# Guanosine-3',5'-bis(diphosphate) 3'-pyrophosphohydrolase MESH1 (hddc3) in Danio rerio

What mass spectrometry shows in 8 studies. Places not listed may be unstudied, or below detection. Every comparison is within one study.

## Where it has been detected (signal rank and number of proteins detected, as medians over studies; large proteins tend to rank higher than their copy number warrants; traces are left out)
  retina; no. 650 of 1300 (1 study)
  liver; no. 1300 of 5200 (1 study)
  larval trunk; no. 1600 of 5700 (1 study)
  endothelial cells; no. 960 of 2000 (1 study)
  ventricle; no. 2000 of 5000 (1 study)
  larva; no. 2200 of 6000 (1 study)
  atrium; no. 2100 of 5300 (1 study)
  sperm; no. 2000 of 4700 (1 study)
  embryo; no. 4000 of 7700 (1 study)